dSpb1 (Putative rRNA methyltransferase), Drosophila melanogaster [Q9VXK5]

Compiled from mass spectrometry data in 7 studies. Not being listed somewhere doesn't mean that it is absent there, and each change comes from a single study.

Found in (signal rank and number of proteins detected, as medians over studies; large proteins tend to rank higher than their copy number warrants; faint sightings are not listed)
prepupa  rank 2700 of 6900 (1 study)
larva  rank 2900 of 5100 (2 studies, 2500 to 3300)

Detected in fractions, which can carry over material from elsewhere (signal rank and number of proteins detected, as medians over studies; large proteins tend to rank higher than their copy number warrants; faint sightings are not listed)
L2-4 cells, final pellet  rank 280 of 3300 (1 study)
Kc167 cells, nucleus  rank 710 of 3600 (1 study)

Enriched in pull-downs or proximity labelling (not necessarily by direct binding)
NTAP-Ph pull-down vs mock pull-down [anti-protein A pull-downs from cryo-milled Drosophila melanogaster embryos]: 2.6× (n=3)
Shu-FLAG pull-down vs luciferase-FLAG pull-down [anti-FLAG pull-downs from Drosophila melanogaster OSCs expressing Shu-FLAG vs anti-FLAG pull-downs from Drosophila melanogaster OSCs expressing luciferase-FLAG]: quantified only in Shu-FLAG (n=3)
H2A.Z-FlagHA pull-down vs control pull-down [anti-FLAG pull-downs from Drosophila melanogaster ovaries]: 17× (n=3)